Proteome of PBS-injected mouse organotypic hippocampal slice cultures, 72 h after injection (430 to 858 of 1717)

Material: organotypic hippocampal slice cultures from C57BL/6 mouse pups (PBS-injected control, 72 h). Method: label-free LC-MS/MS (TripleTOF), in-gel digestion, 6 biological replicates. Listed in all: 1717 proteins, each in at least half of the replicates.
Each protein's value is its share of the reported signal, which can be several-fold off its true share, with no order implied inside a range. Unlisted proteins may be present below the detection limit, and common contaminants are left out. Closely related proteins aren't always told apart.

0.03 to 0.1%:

| gene | accession |
| --- | --- |
| Akr1a1 | Q9JII6 |
| Cacna2d1 | O08532 |
| Cdc42 | P60766 |
| Cpne6 | Q9Z140 |
| Ctnnb1 | Q02248 |
| Fn1 | P11276 |
| Hnrnpl | Q8R081 |
| Itih2 | Q61703 |
| Pgd | Q9DCD0 |
| Phgdh | Q61753 |
| Ppid | Q9CR16 |
| Psmd3 | P14685 |
| Ran | P62827 |
| Rpl22 | P67984 |
| Rps15a | P62245 |
| Septin5 | Q9Z2Q6 |
| Stip1 | Q60864 |
| Sucla2 | Q9Z2I9 |
| Taldo1 | Q93092 |
| Tnc | Q80YX1 |
| Tomm70 | Q9CZW5 |
| Ube2n | P61089 |
| Xpo1 | Q6P5F9 |

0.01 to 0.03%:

| gene | accession |
| --- | --- |
| A2m | Q6GQT1 |
| Aak1 | Q3UHJ0 |
| Abcd3 | P55096 |
| Abhd12 | Q99LR1 |
| Abr | Q5SSL4 |
| Acaa1a/Acaa1b | Q921H8 |
| Acaa2 | Q8BWT1 |
| Acaca | Q5SWU9 |
| Acadl | P51174 |
| Acadvl | P50544 |
| Acot1 | O55137 |
| Acsf2 | Q8VCW8 |
| Adh5 | P28474 |
| Adk | P55264 |
| Agap2 | Q3UHD9 |
| Agk | Q9ESW4 |
| Ahcyl1 | Q80SW1 |
| Ahnak | E9Q616 |
| Akr1b1 | P45376 |
| Aldh1a1 | P24549 |
| Aldh1b1 | Q9CZS1 |
| Aldh6a1 | Q9EQ20 |
| Aldh7a1 | Q9DBF1 |
| Amotl1 | Q9D4H4 |
| Ampd3 | O08739 |
| Ank3 | G5E8K5 |
| Anp32a | O35381 |
| Ap1g1 | P22892 |
| Ap2s1 | P62743 |
| Ap3b2 | Q9JME5 |
| Apoe | P08226 |
| Aprt | P08030 |
| Arl3 | Q9WUL7 |
| Arl8b | Q9CQW2 |
| Arpc1a | Q9R0Q6 |
| Arpc3 | Q9JM76 |
| Arpc5 | Q9CPW4 |
| Atp2b3 | Q8C048 |
| Atp5me | Q06185 |
| Atp5mk | Q78IK2 |
| Atp6v1d | P57746 |
| Atp8a1 | P70704 |
| Bag6 | Q9Z1R2 |
| Baiap2 | Q8BKX1 |
| Basp1 | Q91XV3 |
| Bcan | Q61361 |
| Bsg | P18572 |
| C1qbp | O35658 |
| C3 | P01027 |
| C4b | P01029 |
| Ca2 | P00920 |
| Calb2 | Q08331 |
| Camk2g | Q923T9 |
| Capn2 | O08529 |
| Capns1 | O88456 |
| Caprin1 | Q60865 |
| Cat | P24270 |
| Cbr1 | P48758 |
| Cd44 | P15379 |
| Cd47 | Q61735 |
| Cdh2 | P15116 |
| Cds2 | Q99L43 |
| Ces1a | E9PYP1 |
| Cfl2 | P45591 |
| Chl1 | P70232 |
| Cisd1 | Q91WS0 |
| Ckap4 | Q8BMK4 |
| Clasp2 | Q8BRT1 |
| Clip2 | Q9Z0H8 |
| Clu | Q06890 |
| Cmpk1 | Q9DBP5 |
| Cndp2 | Q9D1A2 |
| Cnn3 | Q9DAW9 |
| Cnrip1 | Q5M8N0 |
| Cntnap1 | O54991 |
| Copb2 | O55029 |
| Copg1 | Q9QZE5 |
| Coro1a | O89053 |
| Coro1c | Q9WUM4 |
| Cp | Q61147 |
| Crk | Q64010 |
| Csnk2a1 | Q60737 |
| Csrp1 | P97315 |
| Ctnna1 | P26231 |
| Cttn | Q60598 |
| Cul3 | Q9JLV5 |
| Cyb5a | P56395 |
| Cyfip1 | Q7TMB8 |
| Cyrib | Q921M7 |
| Dars1 | Q922B2 |
| Dclk2 | Q6PGN3 |
| Dctn2 | Q99KJ8 |
| Dcun1d5 | Q9CXV9 |
| Ddost | O54734 |
| Ddx5 | Q61656 |
| Decr1 | Q9CQ62 |
| Diras2 | Q5PR73 |
| Dlg3 | P70175 |
| Dlg4 | Q62108 |
| Dmxl2 | Q8BPN8 |
| Dnajc6 | Q80TZ3 |
| Dstn | Q9R0P5 |
| Dynll2 | Q9D0M5 |
| Echs1 | Q8BH95 |
| Eea1 | Q8BL66 |
| Eef1b | O70251 |
| Eef1d | P57776 |
| Ehd3 | Q9QXY6 |
| Eif3b | Q8JZQ9 |
| Eif3c | Q8R1B4 |
| Eif4a2 | P10630 |
| Eif4g1 | Q6NZJ6 |
| Eif4h | Q9WUK2 |
| Eif5a | P63242 |
| Elavl1 | P70372 |
| Emc1 | Q8C7X2 |
| Epb41l2 | O70318 |
| Epdr1 | Q99M71 |
| Epn1 | Q80VP1 |
| Erc2 | Q6PH08 |
| Erlin2 | Q8BFZ9 |
| Erp29 | P57759 |
| Esd | Q9R0P3 |
| Etfa | Q99LC5 |
| Etfb | Q9DCW4 |
| Fabp3 | P11404 |
| Farp1 | F8VPU2 |
| Farsa | Q8C0C7 |
| Farsb | Q9WUA2 |
| Fbxo2 | Q80UW2 |
| Fdps | Q920E5 |
| Fkbp1a | P26883 |
| Fth1 | P09528 |
| Gaa | P70699 |
| Gars1 | Q9CZD3 |
| Gatd3 | Q9D172 |
| Gcn1 | E9PVA8 |
| Glod4 | Q9CPV4 |
| Glrx3 | Q9CQM9 |
| Gna11 | P21278 |
| Gnai2 | P08752 |
| Gnas | P63094 |
| Gpd1 | P13707 |
| Gpd1l | Q3ULJ0 |
| Gphn | Q8BUV3 |
| Gpm6b | P35803 |
| Gprin1 | Q3UNH4 |
| Gria1 | P23818 |
| Grin1 | P35438 |
| Grin2b | Q01097 |
| Gripap1 | Q8VD04 |
| H1-4 | P43274 |
| Hacd3 | Q8K2C9 |
| Hadh | Q61425 |
| Hdlbp | Q8VDJ3 |
| Hibadh | Q99L13 |
| Hmgb1 | P63158 |
| Hmgcs1 | Q8JZK9 |
| Hnrnpab | Q99020 |
| Hnrnpm | Q9D0E1 |
| Hnrnpr | Q8VHM5 |
| Hnrnpul2 | Q00PI9 |
| Hp1bp3 | Q3TEA8 |
| Hsd17b10 | O08756 |
| Iars1 | Q8BU30 |
| Iars2 | Q8BIJ6 |
| Icam5 | Q60625 |
| Idh3g | P70404 |
| Idi1 | P58044 |
| Ilf2 | Q9CXY6 |
| Impa1 | O55023 |
| Ipo7 | Q9EPL8 |
| Iqgap1 | Q9JKF1 |
| Iqgap2 | Q3UQ44 |
| Iqsec1 | Q8R0S2 |
| Iqsec2 | Q5DU25 |
| Itih1 | Q61702 |
| Ivd | Q9JHI5 |
| Kctd12 | Q6WVG3 |
| Khsrp | Q3U0V1 |
| Kif1a | P33173 |
| Kif2a | P28740 |
| Ktn1 | A0A087WQF8 |
| L1cam | P11627 |
| Lamp1 | P11438 |
| Lamp2 | P17047 |
| Lap3 | Q9CPY7 |
| Lars1 | Q8BMJ2 |
| Lgals1 | P16045 |
| Llgl1 | Q80Y17 |
| Lmnb1 | P14733 |
| Lrp1 | Q91ZX7 |
| Lrrc59 | Q922Q8 |
| Lsamp | Q8BLK3 |
| Macroh2a1 | Q9QZQ8 |
| Mag | P20917 |
| Map1lc3b | Q9CQV6 |
| Mapre1 | Q61166 |
| Mapt | P10637 |
| Marcks | P26645 |
| Mars1 | Q68FL6 |
| Mgll | O35678 |
| Mgst3 | Q9CPU4 |
| Mif | P34884 |
| Mpc2 | Q9D023 |
| Mtco1 | P00397 |
| Mtnd4 | P03911 |
| Mtpn | P62774 |
| Myl6 | Q60605 |
| Naca | Q60817 |
| Nap1l1 | P28656 |
| Nap1l4 | Q78ZA7 |
| Napg | Q9CWZ7 |
| Naxe | Q8K4Z3 |
| Ncald | Q91X97 |
| Ncam2 | O35136 |
| Nceh1 | Q8BLF1 |
| Ndrg3 | Q9QYF9 |
| Ndufa13 | Q9ERS2 |
| Ndufa8 | Q9DCJ5 |
| Ndufb10 | Q9DCS9 |
| Ndufs2 | Q91WD5 |
| Ndufs3 | Q9DCT2 |
| Ndufs4 | Q9CXZ1 |
| Ndufv1 | Q91YT0 |
| Ndufv2 | Q9D6J6 |
| Nedd4 | P46935 |
| Nefh | P19246 |
| Nlgn3 | Q8BYM5 |
| Nln | Q91YP2 |
| Nme1 | P15532 |
| Nomo1 | Q6GQT9 |
| Nptn | P97300 |
| Nrxn3 | Q6P9K9 |
| Nt5dc3 | Q3UHB1 |
| Ogt | Q8CGY8 |
| Omg | Q63912 |
| Opcml | Q6DFY2 |
| Oplah | Q8K010 |
| Oxr1 | Q4KMM3 |
| Pa2g4 | P50580 |
| Pacs1 | Q8K212 |
| Pacsin1 | Q61644 |
| Pafah1b2 | Q61206 |
| Park7 | Q99LX0 |
| Pcbp1 | P60335 |
| Pcbp2 | Q61990 |
| Pcdh1 | Q8CFX3 |
| Pdcd6ip | Q9WU78 |
| Pdia4 | P08003 |
| Pdxk | Q8K183 |
| Pfkl | P12382 |
| Pgls | Q9CQ60 |
| Pgm1 | Q9D0F9 |
| Pgm2l1 | Q8CAA7 |
| Phyhipl | Q8BGT8 |
| Pitpna | P53810 |
| Pld3 | O35405 |
| Pls3 | Q99K51 |
| Plxna1 | P70206 |
| Por | P37040 |
| Ppfia3 | P60469 |
| Ppp1r7 | Q3UM45 |
| Ppp1r9b | Q6R891 |
| Ppp2ca/Ppp2cb | P63330 |
| Ppp2r2a | Q6P1F6 |
| Ppp3cb | P48453 |
| Ppp3r1 | Q63810 |
| Ppp6r2 | Q8R3Q2 |
| Prdx3 | P20108 |
| Prkar2b | P31324 |
| Prkcb | P68404 |
| Prkce | P16054 |
| Prkcsh | O08795 |
| Prpf8 | Q99PV0 |
| Prxl2a | Q9CYH2 |
| Psma1 | Q9R1P4 |
| Psma2 | P49722 |
| Psma3 | O70435 |
| Psma4 | Q9R1P0 |
| Psma6 | Q9QUM9 |
| Psma7 | Q9Z2U0 |
| Psmb2 | Q9R1P3 |
| Psmb3 | Q9R1P1 |
| Psmb5 | O55234 |
| Psmb6 | Q60692 |
| Psmc1 | P62192 |
| Psmc2 | P46471 |
| Psmc3 | O88685 |
| Psmc5 | P62196 |
| Psmd12 | Q9D8W5 |
| Psmd6 | Q99JI4 |
| Ptk2b | Q9QVP9 |
| Ptpa | P58389 |
| Pura | P42669 |
| Purb | O35295 |
| Qars1 | Q8BML9 |
| Qdpr | Q8BVI4 |
| Rab14 | Q91V41 |
| Rab1a | Q5SW88 |
| Rack1 | P68040 |
| Rala | P63321 |
| Rbmx/Rbmxl1 | Q9WV02 |
| Rhoa | Q9QUI0 |
| Rock2 | P70336 |
| Rpl10/Rpl10l | Q6ZWV3 |
| Rpl10a | P53026 |
| Rpl11 | Q9CXW4 |
| Rpl12 | P35979 |
| Rpl13a | P19253 |
| Rpl14 | Q9CR57 |
| Rpl15 | Q9CZM2 |
| Rpl17 | Q9CPR4 |
| Rpl18 | P35980 |
| Rpl21 | O09167 |
| Rpl23 | P62830 |
| Rpl23a | P62751 |
| Rpl24 | Q8BP67 |
| Rpl27 | P61358 |
| Rpl27a | P14115 |
| Rpl3 | P27659 |
| Rpl31 | P62900 |
| Rpl35a | O55142 |
| Rpl7 | P14148 |
| Rpl7a | P12970 |
| Rpl9 | P51410 |
| Rplp2 | P99027 |
| Rpn1 | Q91YQ5 |
| Rpn2 | Q9DBG6 |
| Rps12 | P63323 |
| Rps17 | P63276 |
| Rps19 | Q9CZX8 |
| Rps20 | P60867 |
| Rps23 | P62267 |
| Rps24 | P62849 |
| Rps3a | P97351 |
| Rps6 | P62754 |
| Rrbp1 | Q99PL5 |
| Rtcb | Q99LF4 |
| Samm50 | Q8BGH2 |
| Sars1 | P26638 |
| Sbf1 | Q6ZPE2 |
| Scp2 | P32020 |
| Scrn1 | Q9CZC8 |
| Sdhb | Q9CQA3 |
| Sec31a | Q3UPL0 |
| Septin11 | Q8C1B7 |
| Septin2 | P42208 |
| Septin3 | Q9Z1S5 |
| Septin9 | Q80UG5 |
| Serpinc1 | P32261 |
| Sf3b1 | Q99NB9 |
| Sfxn5 | Q925N0 |
| Sh3bgrl | Q9JJU8 |
| Sirt2 | Q8VDQ8 |
| Skp1 | Q9WTX5 |
| Slc1a4 | O35874 |
| Slc25a1 | Q8JZU2 |
| Slc2a3 | P32037 |
| Slc6a1 | P31648 |
| Slc8a2 | Q8K596 |
| Sncb | Q91ZZ3 |
| Snrpd3 | P62320 |
| Sod2 | P09671 |
| Srgap3 | Q812A2 |
| Srm | Q64674 |
| Srr | Q9QZX7 |
| Srsf3 | P84104 |
| Srsf7 | Q8BL97 |
| St13 | Q99L47 |
| Strap | Q9Z1Z2 |
| Stum | Q0VBF8 |
| Suclg1 | Q9WUM5 |
| Sv2a | Q9JIS5 |
| Syngr3 | Q8R191 |
| Syp | Q62277 |
| Tagln3 | Q9R1Q8 |
| Tecr | Q9CY27 |
| Thop1 | Q8C1A5 |
| Tmed10 | Q9D1D4 |
| Tmod2 | Q9JKK7 |
| Tnik | P83510 |
| Tppp | Q7TQD2 |
| Trim28 | Q62318 |
| Tsn | Q62348 |
| Txn | P10639 |
| Txnl1 | Q8CDN6 |
| Txnrd1 | Q9JMH6 |
| Ube2l3 | P68037 |
| Ube2o | Q6ZPJ3 |
| Ube2v1/Ube2v2 | Q9CZY3 |
| Uchl3/Uchl4 | Q9JKB1 |
| Uggt1 | Q6P5E4 |
| Upf1 | Q9EPU0 |
| Uqcr10 | Q8R1I1 |
| Uqcrb | Q9D855 |
| Uqcrfs1 | Q9CR68 |
| Usp9x | P70398 |
| Vamp2 | P63044 |
| Vapa | Q9WV55 |
| Vat1 | Q62465 |
| Vcam1 | P29533 |
| Vwa5a | Q99KC8 |
| Wasf1 | Q8R5H6 |
| Wdr47 | Q8CGF6 |
| Wdr7 | Q920I9 |